Uncharacterized protein (PF3D7_0932900), Plasmodium falciparum

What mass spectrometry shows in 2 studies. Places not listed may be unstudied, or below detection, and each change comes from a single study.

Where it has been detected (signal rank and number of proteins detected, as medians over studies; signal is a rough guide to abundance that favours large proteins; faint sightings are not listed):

stage V gametocytes; #1400 of 2300 (1 study)
cultured cells; #2400 of 4200 (1 study)

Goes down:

Plasmodium falciparum IGP2 gametocytes in cultured human red blood cells; DPL deletion vs wild type, day 6: 4.2× (n=4)
Plasmodium falciparum IGP2 gametocytes in cultured human red blood cells; DPL deletion vs wild type, day 9: 5.4× (n=4)
Plasmodium falciparum IGP2 gametocytes in cultured human red blood cells; DPL deletion vs wild type, day 12: 4.8× (n=4)